## Protein abundance in CD34+ or KIT+ enriched cells from primary human acute myeloid leukemia samples (1 to 244 of 7824)

Cryopreserved blood or bone marrow mononuclear cells from patients with acute myeloid leukemia were enriched for CD34+ cells by magnetic sorting. This targets the leukemic stem and progenitor population. Cases with NPM1 mutation often lack CD34, so for those samples KIT+ cells or the unsorted mononuclear fraction were used instead. Whole-cell lysates were analysed by label-free mass spectrometry.

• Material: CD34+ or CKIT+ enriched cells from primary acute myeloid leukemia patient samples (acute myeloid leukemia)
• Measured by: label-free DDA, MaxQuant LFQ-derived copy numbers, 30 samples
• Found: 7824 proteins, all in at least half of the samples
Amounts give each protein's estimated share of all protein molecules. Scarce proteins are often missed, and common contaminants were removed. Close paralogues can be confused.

1. H4C1 (Histone H4) [P62805] — 0.81%
2. H2BC12/H2BC12L/H2BC4 (Histone H2B type 1-K) [O60814] — 0.69%
3. H2AC4/H2AC25/H2AC6 (Histone H2A type 1-B/E) [P04908] — 0.4%
4. ACTB/ACTG1 (Actin, cytoplasmic 1) [P60709] — 0.33%
5. H3-3A (Histone H3.3) [P84243] — 0.27%
6. RPS27A (Ubiquitin-ribosomal protein eS31 fusion protein) [P62979] — 0.17%
7. VIM (Vimentin) [P08670] — 0.12%
8. PFN1 (Profilin-1) [P07737] — 0.11%
9. H1-4 (Histone H1.4) [P10412] — 0.097%
10. CFL1 (Cofilin-1) [P23528] — 0.087%
11. GAPDH (Glyceraldehyde-3-phosphate dehydrogenase) [P04406] — 0.085%
12. H1-5 (Histone H1.5) [P16401] — 0.075%
13. ANXA1 (Annexin A1) [P04083] — 0.074%
14. ENO1 (Alpha-enolase) [P06733] — 0.074%
15. TPI1 (Triosephosphate isomerase) [P60174] — 0.071%
16. HBB (Hemoglobin subunit beta) [P68871] — 0.071%
17. TUBA1A (Tubulin alpha-1A chain) [Q71U36] — 0.053%
18. EEF1A1 (Elongation factor 1-alpha 1) [P68104] — 0.048%
19. MPO (Myeloperoxidase) [P05164] — 0.047%
20. GSTP1 (Glutathione S-transferase P) [P09211] — 0.046%
21. HNRNPA1 (Heterogeneous nuclear ribonucleoprotein A1) [P09651] — 0.046%
22. TUBB4B (Tubulin beta-4B chain) [P68371] — 0.045%
23. LCP1 (Plastin-2) [P13796] — 0.045%
24. PPIA (Peptidyl-prolyl cis-trans isomerase A) [P62937] — 0.045%
25. HSPE1 (10 kDa heat shock protein, mitochondrial) [P61604] — 0.044%
26. PRDX1 (Peroxiredoxin-1) [Q06830] — 0.044%
27. CAT (Catalase) [P04040] — 0.043%
28. S100A4 (Protein S100-A4) [P26447] — 0.042%
29. PGK1 (Phosphoglycerate kinase 1) [P00558] — 0.042%
30. HSP90AA1 (Heat shock protein HSP 90-alpha) [P07900] — 0.04%
31. PPIAL4A (Peptidyl-prolyl cis-trans isomerase A-like 4A) [Q9Y536] — 0.039%
32. HBA1 (Hemoglobin subunit alpha) [P69905] — 0.039%
33. ALDOA (Fructose-bisphosphate aldolase A) [P04075] — 0.038%
34. HSPA8 (Heat shock cognate 71 kDa protein) [P11142] — 0.038%
35. HBD (Hemoglobin subunit delta) [P02042] — 0.038%
36. HNRNPA2B1 (Heterogeneous nuclear ribonucleoproteins A2/B1) [P22626] — 0.038%
37. S100A6 (Protein S100-A6) [P06703] — 0.037%
38. TAGLN2 (Transgelin-2) [P37802] — 0.035%
39. HNRNPK (Heterogeneous nuclear ribonucleoprotein K) [P61978] — 0.035%
40. YWHAB (14-3-3 protein beta/alpha) [P31946] — 0.034%
41. ARHGDIB (Rho GDP-dissociation inhibitor 2) [P52566] — 0.034%
42. LGALS1 (Galectin-1) [P09382] — 0.033%
43. PRDX6 (Peroxiredoxin-6) [P30041] — 0.032%
44. CALR (Calreticulin) [P27797] — 0.031%
45. PKM (Pyruvate kinase PKM) [P14618] — 0.031%
46. LDHA (L-lactate dehydrogenase A chain) [P00338] — 0.03%
47. NPM1 (Nucleophosmin) [P06748] — 0.029%
48. ANP32A (Acidic leucine-rich nuclear phosphoprotein 32 family member A) [P39687] — 0.029%
49. HMGB1 (High mobility group protein B1) [P09429] — 0.029%
50. NCL (Nucleolin) [P19338] — 0.029%
51. HSPD1 (60 kDa heat shock protein, mitochondrial) [P10809] — 0.029%
52. AK2 (Adenylate kinase 2, mitochondrial) [P54819] — 0.029%
53. TXN (Thioredoxin) [P10599] — 0.029%
54. HMGN2 (Non-histone chromosomal protein HMG-17) [P05204] — 0.028%
55. ATP5F1B (ATP synthase F(1) complex subunit beta, mitochondrial) [P06576] — 0.028%
56. TALDO1 (Transaldolase) [P37837] — 0.027%
57. S100A8 (Protein S100-A8) [P05109] — 0.027%, detected in 28 of 30
58. ATP5F1A (ATP synthase F(1) complex subunit alpha, mitochondrial) [P25705] — 0.026%
59. CLIC1 (Chloride intracellular channel protein 1) [O00299] — 0.024%
60. MSN (Moesin) [P26038] — 0.024%
61. MACROH2A1 (Core histone macro-H2A.1) [O75367] — 0.024%
62. CALM1/CALM2/CALM3 (Calmodulin-1) [P0DP23] — 0.023%
63. PDIA3 (Protein disulfide-isomerase A3) [P30101] — 0.023%
64. YWHAZ (14-3-3 protein zeta/delta) [P63104] — 0.023%
65. MDH2 (Malate dehydrogenase, mitochondrial) [P40926] — 0.022%
66. COX6B1 (Cytochrome c oxidase subunit 6B1) [P14854] — 0.022%
67. LDHB (L-lactate dehydrogenase B chain) [P07195] — 0.022%
68. YWHAE (14-3-3 protein epsilon) [P62258] — 0.021%
69. BANF1 (Barrier-to-autointegration factor) [O75531] — 0.021%
70. SERPINB1 (Leukocyte elastase inhibitor) [P30740] — 0.021%
71. MIF (Macrophage migration inhibitory factor) [P14174] — 0.021%
72. RPLP2 (Large ribosomal subunit protein P2) [P05387] — 0.021%
73. SH3BGRL (Adapter SH3BGRL) [O75368] — 0.021%
74. PRDX3 (Thioredoxin-dependent peroxide reductase, mitochondrial) [P30048] — 0.021%
75. PRDX5 (Peroxiredoxin-5, mitochondrial) [P30044] — 0.02%
76. STMN1 (Stathmin) [P16949] — 0.02%
77. HMGB2 (High mobility group protein B2) [P26583] — 0.02%
78. PPIB (Peptidyl-prolyl cis-trans isomerase B) [P23284] — 0.02%
79. TPM3 (Tropomyosin alpha-3 chain) [P06753] — 0.019%
80. S100A11 (Protein S100-A11) [P31949] — 0.019%
81. RPS3 (Small ribosomal subunit protein uS3) [P23396] — 0.019%
82. LYZ (Lysozyme C) [P61626] — 0.019%
83. RPS9 (Small ribosomal subunit protein uS4) [P46781] — 0.018%
84. HNRNPD (Heterogeneous nuclear ribonucleoprotein D0) [Q14103] — 0.018%
85. PTMA (Prothymosin alpha) [P06454] — 0.018%
86. HSP90AB1 (Heat shock protein HSP 90-beta) [P08238] — 0.018%
87. CORO1A (Coronin-1A) [P31146] — 0.018%
88. H2BC17 (Histone H2B type 1-O) [P23527] — 0.018%
89. RPS27 (Small ribosomal subunit protein eS27) [P42677] — 0.018%
90. LMNB1 (Lamin-B1) [P20700] — 0.018%
91. RAN (GTP-binding nuclear protein Ran) [P62826] — 0.018%
92. EIF5A (Eukaryotic translation initiation factor 5A-1) [P63241] — 0.017%
93. PSME1 (Proteasome activator complex subunit 1) [Q06323] — 0.017%
94. RPL27A (Large ribosomal subunit protein uL15) [P46776] — 0.017%
95. RPS19 (Small ribosomal subunit protein eS19) [P39019] — 0.017%
96. RPLP1 (Large ribosomal subunit protein P1) [P05386] — 0.017%
97. SRSF1 (Serine/arginine-rich splicing factor 1) [Q07955] — 0.017%
98. NDUFA4 (Cytochrome c oxidase subunit NDUFA4) [O00483] — 0.017%
99. HBG1 (Hemoglobin subunit gamma-1) [P69891] — 0.016%
100. HSPA5 (Endoplasmic reticulum chaperone BiP) [P11021] — 0.016%
101. RAC3 (Ras-related C3 botulinum toxin substrate 3) [P60763] — 0.016%
102. P4HB (Protein disulfide-isomerase) [P07237] — 0.016%
103. PEBP1 (Phosphatidylethanolamine-binding protein 1) [P30086] — 0.016%
104. HNRNPH1 (Heterogeneous nuclear ribonucleoprotein H) [P31943] — 0.016%
105. SLC25A5 (ADP/ATP translocase 2) [P05141] — 0.016%
106. RPS18 (Small ribosomal subunit protein uS13) [P62269] — 0.015%
107. RAC2 (Ras-related C3 botulinum toxin substrate 2) [P15153] — 0.015%
108. HNRNPC (Heterogeneous nuclear ribonucleoproteins C1/C2) [P07910] — 0.015%
109. TKT (Transketolase) [P29401] — 0.015%
110. SUB1 (Activated RNA polymerase II transcriptional coactivator p15) [P53999] — 0.015%
111. EEF2 (Elongation factor 2) [P13639] — 0.015%
112. FABP5 (Fatty acid-binding protein 5) [Q01469] — 0.015%
113. PCBP2 (Poly(rC)-binding protein 2) [Q15366] — 0.015%
114. PGAM1 (Phosphoglycerate mutase 1) [P18669] — 0.015%
115. RPS13 (Small ribosomal subunit protein uS15) [P62277] — 0.015%
116. PARK7 (Parkinson disease protein 7) [Q99497] — 0.015%
117. SH3BGRL3 (SH3 domain-binding glutamic acid-rich-like protein 3) [Q9H299] — 0.014%
118. ATP5PD (ATP synthase peripheral stalk subunit d, mitochondrial) [O75947] — 0.014%
119. TUFM (Elongation factor Tu, mitochondrial) [P49411] — 0.014%
120. RPL12 (Large ribosomal subunit protein uL11) [P30050] — 0.014%
121. SOD1 (Superoxide dismutase [Cu-Zn]) [P00441] — 0.014%
122. TUBB (Tubulin beta chain) [P07437] — 0.014%
123. SET (Protein SET) [Q01105] — 0.014%
124. MYL6 (Myosin light polypeptide 6) [P60660] — 0.014%
125. TMSB4X (Thymosin beta-4) [P62328] — 0.014%
126. RPS10 (Small ribosomal subunit protein eS10) [P46783] — 0.014%
127. RPL31 (Large ribosomal subunit protein eL31) [P62899] — 0.013%
128. ANXA2 (Annexin A2) [P07355] — 0.013%
129. HDGF (Hepatoma-derived growth factor) [P51858] — 0.013%
130. NME2 (Nucleoside diphosphate kinase B) [P22392] — 0.013%
131. SRSF3 (Serine/arginine-rich splicing factor 3) [P84103] — 0.013%
132. APEX1 (DNA repair nuclease/redox regulator APEX1) [P27695] — 0.013%
133. RPS20 (Small ribosomal subunit protein uS10) [P60866] — 0.013%
134. RPS14 (Small ribosomal subunit protein uS11) [P62263] — 0.012%
135. HBZ (Hemoglobin subunit zeta) [P02008] — 0.012%, detected in 29 of 30
136. RPS8 (Small ribosomal subunit protein eS8) [P62241] — 0.012%
137. ATP5MG (ATP synthase F(0) complex subunit g, mitochondrial) [O75964] — 0.012%
138. PHB1 (Prohibitin 1) [P35232] — 0.012%
139. H2AZ2 (Histone H2A.V) [Q71UI9] — 0.012%
140. RPS25 (Small ribosomal subunit protein eS25) [P62851] — 0.012%
141. RPS11 (Small ribosomal subunit protein uS17) [P62280] — 0.012%
142. PRDX2 (Peroxiredoxin-2) [P32119] — 0.012%
143. RPS4X (Small ribosomal subunit protein eS4, X isoform) [P62701] — 0.012%
144. PLS3 (Plastin-3) [P13797] — 0.012%
145. RPL30 (Large ribosomal subunit protein eL30) [P62888] — 0.012%
146. HNRNPU (Heterogeneous nuclear ribonucleoprotein U) [Q00839] — 0.012%
147. RPL23 (Large ribosomal subunit protein uL14) [P62829] — 0.011%
148. PGD (6-phosphogluconate dehydrogenase, decarboxylating) [P52209] — 0.011%
149. HSPA1A/HSPA1B (Heat shock 70 kDa protein 1A) [P0DMV8] — 0.011%
150. CAP1 (Adenylyl cyclase-associated protein 1) [Q01518] — 0.011%
151. PTGES3 (Prostaglandin E synthase 3) [Q15185] — 0.011%
152. HINT1 (Adenosine 5'-monophosphoramidase HINT1) [P49773] — 0.011%
153. ACTN4 (Alpha-actinin-4) [O43707] — 0.011%
154. HNRNPCL3/HNRNPCL1/HNRNPCL4 (Heterogeneous nuclear ribonucleoprotein C-like 3) [B7ZW38] — 0.011%
155. CDC42 (Cell division control protein 42 homolog) [P60953] — 0.011%
156. MYL12B/MYL12A (Myosin regulatory light chain 12B) [O14950] — 0.011%
157. S100A9 (Protein S100-A9) [P06702] — 0.011%, detected in 29 of 30
158. HSP90B1 (Endoplasmin) [P14625] — 0.011%
159. RPS28 (Small ribosomal subunit protein eS28) [P62857] — 0.011%
160. RPS3A (Small ribosomal subunit protein eS1) [P61247] — 0.011%
161. RPSA (Small ribosomal subunit protein uS2) [P08865] — 0.011%
162. RPS12 (Small ribosomal subunit protein eS12) [P25398] — 0.011%
163. PDIA6 (Protein disulfide-isomerase A6) [Q15084] — 0.011%
164. XRCC6 (X-ray repair cross-complementing protein 6) [P12956] — 0.011%
165. COX5B (Cytochrome c oxidase subunit 5B, mitochondrial) [P10606] — 0.011%
166. MYH9 (Myosin-9) [P35579] — 0.011%
167. SNRPD2 (Small nuclear ribonucleoprotein Sm D2) [P62316] — 0.011%
168. RPL26 (Large ribosomal subunit protein uL24) [P61254] — 0.01%
169. RHOA (Transforming protein RhoA) [P61586] — 0.01%
170. COX4I1 (Cytochrome c oxidase subunit 4 isoform 1, mitochondrial) [P13073] — 0.01%
171. RPL6 (Large ribosomal subunit protein eL6) [Q02878] — 0.01%
172. ACTR3 (Actin-related protein 3) [P61158] — 0.01%
173. MDH1 (Malate dehydrogenase, cytoplasmic) [P40925] — 0.01%
174. CAPZB (F-actin-capping protein subunit beta) [P47756] — 0.01%
175. RPL18 (Large ribosomal subunit protein eL18) [Q07020] — 0.01%
176. ATP5ME (ATP synthase F(0) complex subunit e, mitochondrial) [P56385] — 0.01%
177. UBE2N (Ubiquitin-conjugating enzyme E2 N) [P61088] — 0.01%
178. SNRPGP15/SNRPG (Putative small nuclear ribonucleoprotein G-like protein 15) [A8MWD9] — 0.01%
179. RACK1 (Small ribosomal subunit protein RACK1) [P63244] — 0.0099%
180. SNU13 (NHP2-like protein 1) [P55769] — 0.0099%
181. ENO2 (Gamma-enolase) [P09104] — 0.0098%
182. CRIP1 (Cysteine-rich protein 1) [P50238] — 0.0097%
183. RPS2 (Small ribosomal subunit protein uS5) [P15880] — 0.0096%
184. RPLP0 (Large ribosomal subunit protein uL10) [P05388] — 0.0096%
185. PCBP1 (Poly(rC)-binding protein 1) [Q15365] — 0.0095%
186. RPS5 (Small ribosomal subunit protein uS7) [P46782] — 0.0095%
187. EIF4A1 (Eukaryotic initiation factor 4A-I) [P60842] — 0.0093%
188. VAMP8 (Vesicle-associated membrane protein 8) [Q9BV40] — 0.0093%
189. SRP14 (Signal recognition particle 14 kDa protein) [P37108] — 0.0093%
190. RAB7A (Ras-related protein Rab-7a) [P51149] — 0.0093%
191. H2AX (Histone H2AX) [P16104] — 0.0092%
192. ANP32B (Acidic leucine-rich nuclear phosphoprotein 32 family member B) [Q92688] — 0.0092%
193. COTL1 (Coactosin-like protein) [Q14019] — 0.0092%
194. IDH2 (Isocitrate dehydrogenase [NADP], mitochondrial) [P48735] — 0.0092%
195. GSTO1 (Glutathione S-transferase omega-1) [P78417] — 0.0091%
196. PSME2 (Proteasome activator complex subunit 2) [Q9UL46] — 0.0091%
197. RPL7A (Large ribosomal subunit protein eL8) [P62424] — 0.0091%
198. VCP (Transitional endoplasmic reticulum ATPase) [P55072] — 0.0091%
199. H2AC21 (Histone H2A type 2-B) [Q8IUE6] — 0.0091%
200. HSPA9 (Stress-70 protein, mitochondrial) [P38646] — 0.009%
201. RPL7 (Large ribosomal subunit protein uL30) [P18124] — 0.009%
202. PYCARD (Apoptosis-associated speck-like protein containing a CARD) [Q9ULZ3] — 0.009%
203. NONO (Non-POU domain-containing octamer-binding protein) [Q15233] — 0.009%
204. LMNA (Prelamin-A/C) [P02545] — 0.009%
205. APRT (Adenine phosphoribosyltransferase) [P07741] — 0.0089%
206. RPL23A (Large ribosomal subunit protein uL23) [P62750] — 0.0089%
207. HNRNPM (Heterogeneous nuclear ribonucleoprotein M) [P52272] — 0.0089%
208. HNRNPA3 (Heterogeneous nuclear ribonucleoprotein A3) [P51991] — 0.0089%
209. RAP1B (Ras-related protein Rap-1b) [P61224] — 0.0088%
210. UBE2I (SUMO-conjugating enzyme UBC9) [P63279] — 0.0088%
211. RBMX (RNA-binding motif protein, X chromosome) [P38159] — 0.0087%
212. DYNLL1 (Dynein light chain 1, cytoplasmic) [P63167] — 0.0087%
213. ARF3/ARF1 (ADP-ribosylation factor 3) [P61204] — 0.0087%
214. RPL10A (Large ribosomal subunit protein uL1) [P62906] — 0.0085%
215. RPS6 (Small ribosomal subunit protein eS6) [P62753] — 0.0085%
216. RPS21 (Small ribosomal subunit protein eS21) [P63220] — 0.0085%
217. RPL11 (Large ribosomal subunit protein uL5) [P62913] — 0.0084%
218. RNH1 (Ribonuclease inhibitor) [P13489] — 0.0084%
219. MT-CO2 (Cytochrome c oxidase subunit 2) [P00403] — 0.0083%
220. HMGA1 (High mobility group protein HMG-I/HMG-Y) [P17096] — 0.0083%
221. SRP9 (Signal recognition particle 9 kDa protein) [P49458] — 0.0083%
222. CANX (Calnexin) [P27824] — 0.0083%
223. VDAC1 (Non-selective voltage-gated ion channel VDAC1) [P21796] — 0.0083%
224. RPL17 (Large ribosomal subunit protein uL22) [P18621] — 0.0083%
225. DDT (D-dopachrome decarboxylase) [P30046] — 0.0082%
226. PCNA (Proliferating cell nuclear antigen) [P12004] — 0.0082%
227. CTSD (Cathepsin D) [P07339] — 0.0079%
228. GPX1 (Glutathione peroxidase 1) [P07203] — 0.0079%
229. RPL22 (Large ribosomal subunit protein eL22) [P35268] — 0.0078%
230. ARHGDIA (Rho GDP-dissociation inhibitor 1) [P52565] — 0.0078%
231. ARPC4 (Actin-related protein 2/3 complex subunit 4) [P59998] — 0.0078%
232. RPL34 (Large ribosomal subunit protein eL34) [P49207] — 0.0077%
233. ALB (Albumin) [P02768] — 0.0077%
234. S100A10 (Protein S100-A10) [P60903] — 0.0077%
235. RPS7 (Small ribosomal subunit protein eS7) [P62081] — 0.0076%
236. FBL (rRNA 2'-O-methyltransferase fibrillarin) [P22087] — 0.0076%
237. ETFB (Electron transfer flavoprotein subunit beta) [P38117] — 0.0075%
238. HADHB (Trifunctional enzyme subunit beta, mitochondrial) [P55084] — 0.0074%
239. FKBP1A (Peptidyl-prolyl cis-trans isomerase FKBP1A) [P62942] — 0.0074%
240. RPL4 (Large ribosomal subunit protein uL4) [P36578] — 0.0073%
241. ACTA1 (Actin, alpha skeletal muscle) [P68133] — 0.0073%
242. HNRNPL (Heterogeneous nuclear ribonucleoprotein L) [P14866] — 0.0073%
243. RPS16 (Small ribosomal subunit protein uS9) [P62249] — 0.0073%
244. RPL8 (Large ribosomal subunit protein uL2) [P62917] — 0.0073%

Myeloperoxidase ranks among the most abundant proteins, which fits the myeloid character of leukemic blasts. Histones, actin, vimentin and glycolytic enzymes make up most of the rest of the top of the list. Hemoglobin chains probably reflect red cells carried over in the enrichment, and because some samples were not sorted for CD34, the material varies in purity between patients. Values are shares of total protein, not absolute amounts.